== Glyceraldehyde-3-phosphate dehydrogenase (phosphorylating) (ROHU_010880), Labeo rohita [A0A498LYI7] ==

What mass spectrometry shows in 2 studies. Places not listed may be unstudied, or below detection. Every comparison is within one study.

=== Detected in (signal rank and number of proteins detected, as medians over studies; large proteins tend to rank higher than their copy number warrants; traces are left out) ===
  kidney  #25 of 820 (1 study)
  intestine  #66 of 2000 (1 study)
  kidney (Labeo rohita with Edwardsiella tarda)  #65 of 660 (1 study)